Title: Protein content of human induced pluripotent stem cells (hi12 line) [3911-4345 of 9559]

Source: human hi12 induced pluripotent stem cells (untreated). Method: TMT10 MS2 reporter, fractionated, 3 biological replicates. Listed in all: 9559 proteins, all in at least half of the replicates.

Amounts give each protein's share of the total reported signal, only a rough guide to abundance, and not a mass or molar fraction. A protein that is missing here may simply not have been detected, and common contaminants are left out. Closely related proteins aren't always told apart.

symbol	accession	abundance (ppm)
SH3GL3	Q99963	64
SMYD3	Q9H7B4	64
RIOX1	Q9H6W3	64
IQCB1	Q15051	64
CD2BP2	O95400	64
SREBF2	Q12772	64
PUS3	Q9BZE2	64
MRPL35	Q9NZE8	64
NDUFA6	P56556	64
DOCK5	Q9H7D0	64
CCDC51	Q96ER9	64
SLC27A4	Q6P1M0	64
BASP1	P80723	64
GRK2	P25098	64
CAMK2D	Q13557	64
SH3BGRL3	Q9H299	64
ANKRD27	Q96NW4	64
FYCO1	Q9BQS8	64
POLR2C	P19387	64
MINPP1	Q9UNW1	63
FBXO22	Q8NEZ5	63
ITCH	Q96J02	63
SSR1	P43307	63
MRPL27	Q9P0M9	63
TRIM21	P19474	63
ATG3	Q9NT62	63
EEFSEC	P57772	63
MTHFR	P42898	63
SHROOM3	Q8TF72	63
PIP4K2B	P78356	63
SEMA4B	Q9NPR2	63
COPS7A	Q9UBW8	63
TUBA4A	P68366	63
FAM169A	Q9Y6X4	63
DTNA	Q9Y4J8	63
POFUT2	Q9Y2G5	63
DPH5	Q9H2P9	63
PIMREG	Q9BSJ6	63
TANGO6	Q9C0B7	63
VPS28	Q9UK41	63
PROM1	O43490	63
MEAK7	Q6P9B6	63
NDUFB9	Q9Y6M9	63
HMGXB4	Q9UGU5	63
PAFAH1B2	P68402	63
CLSTN1	O94985	63
RSRC2	Q7L4I2	63
NSMCE3	Q96MG7	63
CAPN2	P17655	63
FAHD1	Q6P587	63
RAB3A	P20336	63
UFC1	Q9Y3C8	63
RABGGTB	P53611	63
RAB35	Q15286	63
PPP6R1	Q9UPN7	63
POM121C	A8CG34	63
FYTTD1	Q96QD9	63
CBFA2T2	O43439	63
CGAS	Q8N884	63
CCDC50	Q8IVM0	63
PALS1	Q8N3R9	63
ERGIC3	Q9Y282	63
PAN3	Q58A45	63
WEE1	P30291	62
GPAA1	O43292	62
BRIP1	Q9BX63	62
MCAM	P43121	62
GATM	P50440	62
PROSER1	Q86XN7	62
RNASEH2B	Q5TBB1	62
CMSS1	Q9BQ75	62
DCXR	Q7Z4W1	62
SCLY	Q96I15	62
BLVRB	P30043	62
RPTOR	Q8N122	62
PKP3	Q9Y446	62
HMG20B	Q9P0W2	62
RELA	Q04206	62
THG1L	Q9NWX6	62
AIDA	Q96BJ3	62
DDX12P	Q92771	62
CAND2	O75155	62
ACBD5	Q5T8D3	62
IMPACT	Q9P2X3	62
GNAI3	P08754	62
TYMS	P04818	62
MINK1	Q8N4C8	62
GCFC2	P16383	62
PHF8	Q9UPP1	62
PPP1R13L	Q8WUF5	62
RPS19BP1	Q86WX3	62
PARD6B	Q9BYG5	62
HJURP	Q8NCD3	62
COQ8A	Q8NI60	62
LRIF1	Q5T3J3	62
ARAP3	Q8WWN8	62
ACSF2	Q96CM8	62
VPS52	Q8N1B4	62
PTCD1	O75127	62
ZBTB10	Q96DT7	62
PRDM14	Q9GZV8	62
TRAPPC6B	Q86SZ2	62
DPH2	Q9BQC3	62
ASF1A	Q9Y294	62
L3MBTL2	Q969R5	62
PPP4C	P60510	62
ATP2A3	Q93084	62
UBL7	Q96S82	62
TBPL1	P62380	62
NDUFB6	O95139	62
AUH	Q13825	62
CES1	P23141	62
VTI1B	Q9UEU0	61
ATP5F1D	P30049	61
INTS14	Q96SY0	61
POMK	Q9H5K3	61
BABAM2	Q9NXR7	61
SKP2	Q13309	61
LSM12	Q3MHD2	61
CEP85	Q6P2H3	61
BACC1	Q8IXM2	61
NTHL1	P78549	61
PNO1	Q9NRX1	61
AUP1	Q9Y679	61
TAOK2	Q9UL54	61
BRCA1	P38398	61
FMNL3	Q8IVF7	61
YEATS4	O95619	61
RPL7L1	Q6DKI1	61
NDUFS6	O75380	61
SNX7	Q9UNH6	61
WDR35	Q9P2L0	61
GTSE1	Q9NYZ3	61
CAMKMT	Q7Z624	61
LGMN	Q99538	61
OTUD6B	Q8N6M0	61
CCNA2	P20248	61
PISD	Q9UG56	61
CEP350	Q5VT06	61
AHCYL2	Q96HN2	61
BCAS2	O75934	61
AAMDC	Q9H7C9	61
IRF3	Q14653	61
ATE1	F5GXE4	60
YJU2	Q9BW85	60
UBXN1	Q04323	60
PTPRG	P23470	60
SMYD5	Q6GMV2	60
NRBF2	Q96F24	60
TMEM30A	Q9NV96	60
MECP2	P51608	60
RAB43	Q86YS6	60
CUEDC2	Q9H467	60
ATP5ME	P56385	60
IGFBP2	P18065	60
THUMPD2	Q9BTF0	60
RPA2	P15927	60
SEC61B	P60468	60
SATB1	Q01826	60
CNPY2	Q9Y2B0	60
WDR91	A4D1P6	60
PIP5K1A	A6PW57	60
GMIP	Q9P107	60
TRAPPC13	A5PLN9	60
FBXO2	Q9UK22	60
PBK	Q96KB5	60
HIP1R	O75146	60
ATG2B	Q96BY7	60
NDUFS8	O00217	60
GBA2	Q9HCG7	60
AP3M1	Q9Y2T2	60
MKRN2	Q9H000	60
COL5A1	P20908	60
B4GALT4	O60513	60
VPS13D	Q5THJ4	60
GTPBP6	O43824	60
UBAC2	Q8NBM4	60
LEFTY1	O75610	60
CHMP5	Q9NZZ3	60
NUP42	O15504	60
METTL8	Q9H825	59
DIAPH2	O60879	59
KYAT1	Q16773	59
SMARCAL1	Q9NZC9	59
RPLP1	P05386	59
TTC5	Q8N0Z6	59
RPP38	P78345	59
CD74	P04233	59
ABHD4	Q8TB40	59
SCAMP1	O15126	59
ATAD3A	Q9NVI7	59
PAXIP1	Q6ZW49	59
DCP2	Q8IU60	59
PPIL3	Q9H2H8	59
CLASRP	Q8N2M8	59
NBEAL2	Q6ZNJ1	59
ETFDH	Q16134	59
CTSZ	Q9UBR2	59
STK38	Q15208	59
RBM33	Q96EV2	59
TMX2	Q9Y320	59
SH2D4A	Q9H788	59
MACROH2A2	Q9P0M6	59
LSM8	O95777	59
NSMCE1	Q8WV22	59
VPS26B	Q4G0F5	59
ENY2	Q9NPA8	59
RBMS1	E7ETU5	59
NCSTN	Q92542	59
TDRKH	Q9Y2W6	59
DNASE2	O00115	59
NDEL1	Q9GZM8	59
NCAPH2	Q6IBW4	59
DVL3	Q92997	59
TOX4	O94842	59
SNX17	Q15036	59
OSBPL3	Q9H4L5	59
GDAP1	Q8TB36	59
RAP2B	P61225	59
TMED4	Q7Z7H5	59
SLC12A4	Q9UP95	59
RAPGEF1	Q13905	59
ARL1	P40616	59
EMC3	Q9P0I2	59
GPC1	P35052	59
MPI	P34949	59
RHOG	P84095	59
ELAVL2/ELAVL4	Q12926	59
MED20	Q9H944	59
S100A10	P60903	59
NOP53	Q9NZM5	59
MIF4GD	A9UHW6	58
WDR74	Q6RFH5	58
CAMK2G	Q13555	58
TBC1D17	Q9HA65	58
GON4L	Q3T8J9	58
COPS6	Q7L5N1	58
ATP6AP1	Q15904	58
UQCRQ	O14949	58
SAMD4B	Q5PRF9	58
ZNF830	Q96NB3	58
CUL7	Q14999	58
MAD2L2	Q9UI95	58
BAG5	Q9UL15	58
SENP3	Q9H4L4	58
PHF20	Q9BVI0	58
ITGA7	Q13683	58
ZBED1	O96006	58
WIPF2	Q8TF74	58
WDSUB1	Q8N9V3	58
WDR4	P57081	58
TTC38	Q5R3I4	58
EXOSC6	Q5RKV6	58
RIOK3	O14730	58
DHRS7B	Q6IAN0	58
HELB	Q8NG08	58
KBTBD7	Q8WVZ9	58
ZFAND5	O76080	58
ANAPC2	Q9UJX6	58
MSTO1	Q9BUK6	58
PPP2R3A	Q06190	58
NUFIP1	Q9UHK0	58
TARBP2	Q15633	58
ZNF593	O00488	58
STOM	P27105	58
ST6GAL1	P15907	58
PRR11	Q96HE9	58
SETMAR	Q53H47	58
COL6A2	P12110	58
UBE2Q1	Q7Z7E8	58
RPA3	P35244	58
VEZF1	Q14119	57
NDUFS7	O75251	57
UPF3A	Q9H1J1	57
GRB7	Q14451	57
MYD88	Q99836	57
GPRIN1	Q7Z2K8	57
PRTFDC1	Q9NRG1	57
SV2A	Q7L0J3	57
MTMR9	Q96QG7	57
CEP43	O95684	57
C1orf198	Q9H425	57
NSA2	O95478	57
MYLK	Q15746	57
BECN1	Q14457	57
TIMM23/TIMM23B	O14925	57
RNF123	Q5XPI4	57
CACTIN	Q8WUQ7	57
ARVCF	O00192	57
MOCS1	Q9NZB8	57
EXTL2	Q9UBQ6	57
TBC1D24	Q9ULP9	57
HLA-A	P04439	57
A0A1P0AZG4	A0A1P0AZG4	57
KCTD10	Q9H3F6	57
PRPS2	P11908	57
SRC	P12931	57
CAPN5	O15484	57
TAF9	Q16594	57
SDF2	Q99470	57
PLEKHA7	Q6IQ23	57
PHLPP1	O60346	56
ARPC1B	O15143	56
CARS2	Q9HA77	56
MTARC1	Q5VT66	56
CLYBL	Q8N0X4	56
DHX40	Q8IX18	56
RALGPS2	Q86X27	56
DUSP3	P51452	56
ISCU	Q9H1K1	56
PRAG1	Q86YV5	56
NECTIN1	Q15223	56
RTN3	O95197	56
CERS2	Q96G23	56
JMY	Q8N9B5	56
TGIF1	Q15583	56
ITM2C	Q9NQX7	56
MAEA	Q7L5Y9	56
NEK4	P51957	56
MED27	Q6P2C8	56
ZNF195	O14628	56
LMAN2L	Q9H0V9	56
TRAPPC10	P48553	56
PTMS	P20962	56
ZNF608	Q9ULD9	56
ARL5B	Q96KC2	56
GRAMD1A	Q96CP6	56
SSR3	Q9UNL2	56
SCO1	O75880	56
MIER1	Q8N108	56
RESF1	Q9HCM1	56
SECISBP2	Q96T21	56
ALG1	Q9BT22	56
HDAC6	Q9UBN7	56
RAB17	Q9H0T7	56
HSD17B7	P56937	56
ZSCAN10	Q96SZ4	56
AP2S1	P53680	55
BANP	Q8N9N5	55
FABP3	P05413	55
MTO1	Q9Y2Z2	55
SCD	O00767	55
PLEKHO2	Q8TD55	55
KLHL25	Q9H0H3	55
PM20D2	Q8IYS1	55
NAGK	Q9UJ70	55
TCEAL4	Q96EI5	55
POLR3F	Q9H1D9	55
PTPN9	P43378	55
MAVS	Q7Z434	55
CARHSP1	Q9Y2V2	55
DCAF11	Q8TEB1	55
PIGK	Q92643	55
SMAD1	Q15797	55
REST	Q13127	55
DROSHA	Q9NRR4	55
CACNA2D2	Q9NY47	55
NOCT	Q9UK39	55
ZNF48	Q96MX3	55
LPIN2	Q92539	55
ERBIN	Q96RT1	55
MRPS18B	Q9Y676	55
TMEM245	Q9H330	55
SPC25	Q9HBM1	55
RPS6KB1	P23443	55
HIF1AN	Q9NWT6	55
RINT1	Q6NUQ1	55
SNX8	Q9Y5X2	55
ACBD6	Q9BR61	55
WDR41	Q9HAD4	55
ABRAXAS1	Q6UWZ7	55
TMEM131L	A2VDJ0	55
MCUR1	Q96AQ8	55
SYT6	Q5T7P8	55
M6PR	P20645	55
THOC7	Q6I9Y2	55
ACTR5	Q9H9F9	55
NUBP2	Q9Y5Y2	55
KDSR	Q06136	55
GAB1	Q13480	55
ZFYVE19	Q96K21	55
BPHL	Q86WA6	55
HOOK3	Q86VS8	55
TBP/TBPL2	P20226	55
SDC2	P34741	55
ARHGAP18	Q8N392	55
MADD	Q8WXG6	54
TBC1D23	Q9NUY8	54
LRRC57	Q8N9N7	54
NUBP1	P53384	54
PIP4P1	Q86T03	54
MRPS25	P82663	54
SMCR8	Q8TEV9	54
ALG13	Q9NP73	54
STARD7	Q9NQZ5	54
COL5A2	P05997	54
MICU2	Q8IYU8	54
MCRS1	Q96EZ8	54
MED6	O75586	54
STK4	Q13043	54
TRMT13	Q9NUP7	54
ANKRD11	Q6UB99	54
COASY	Q13057	54
MRS2	Q9HD23	54
AAR2	Q9Y312	54
CCNT1	O60563	54
ARRB1	P49407	54
NUDCD2	Q8WVJ2	54
SLC25A12	O75746	54
STK38L	Q9Y2H1	54
ALG11	Q2TAA5	54
RNF113A	O15541	54
CGGBP1	Q9UFW8	54
R3HDM1	Q15032	54
DDR1	Q08345	54
DOCK4	Q8N1I0	54
STX3	Q13277	54
RASA3	Q14644	54
ANGEL2	Q5VTE6	54
PQBP1	O60828	54
TYW1/TYW1B	Q9NV66	54
PIAS2	O75928	54
EPN2	O95208	54
CSNK1G3	Q9Y6M4	53
MGST3	O14880	53
SEPHS2	Q99611	53
TTC17	Q96AE7	53
EHHADH	Q08426	53
MTG1	Q9BT17	53
NDUFS5	O43920	53
KLHL12	Q53G59	53
MTERF3	Q96E29	53
EYA3	Q99504	53
RBX1	P62877	53
RXRB	P28702	53